== RNPEP Leuk-A4-hydro_C domain-containing protein, Gallus gallus ==

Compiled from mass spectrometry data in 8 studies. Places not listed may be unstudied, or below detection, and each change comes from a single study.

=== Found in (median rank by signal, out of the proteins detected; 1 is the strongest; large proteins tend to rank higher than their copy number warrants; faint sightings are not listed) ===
bursa of Fabricius (Gallus gallus with Reticuloendotheliosis virus)	rank 540 of 5600 (1 study)
brain	rank 700 of 6300 (1 study)
liver	rank 620 of 3300 (2 studies, 610 to 640)
skeletal muscle	rank 680 of 1000 (1 study)
DT40 cells	rank 2100 of 6100 (1 study)
chondrogenic micromass culture	rank 3100 of 5900 (1 study)
midbrain	rank 3600 of 5800 (1 study)

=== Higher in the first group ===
chondrogenic micromass cultures from chicken embryonic limb bud chondroprogenitor cells; day 15 vs day 1 of chondrogenic culture: 2× (n=3)
chondrogenic micromass cultures from chicken embryonic limb bud chondroprogenitor cells; day 6 vs day 1 of chondrogenic culture: 2.3× (n=3)

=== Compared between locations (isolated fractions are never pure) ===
Gallus gallus embryo cells; migrasomes (collagen) vs cell body: 1.3× lower (n=3)
Gallus gallus embryo cells; migrasomes (trypsin) vs cell body: 1.5× lower (n=2)